# Bos taurus SERPINA3-3 Serpin A3-3

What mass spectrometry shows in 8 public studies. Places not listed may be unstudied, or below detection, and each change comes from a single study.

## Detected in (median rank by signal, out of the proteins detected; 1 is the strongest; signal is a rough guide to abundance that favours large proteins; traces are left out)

blood plasma [#37 of 180 (1 study)]
milk [#130 of 280 (2 studies, 110 to 150)]
kefir (microbial community with Bos taurus) [#240 of 390 (1 study)]
rumen wall [#300 of 560 (1 study)]
liver [#390 of 720 (1 study)]
testis [#1000 of 4400 (1 study)]
blastocyst [#1200 of 2000 (1 study)]

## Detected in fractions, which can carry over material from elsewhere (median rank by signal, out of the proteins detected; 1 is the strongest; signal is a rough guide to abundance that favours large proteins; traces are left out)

milk, extracellular vesicles [#88 of 490 (1 study)]
uterine fluid, extracellular vesicles [#470 of 2100 (1 study)]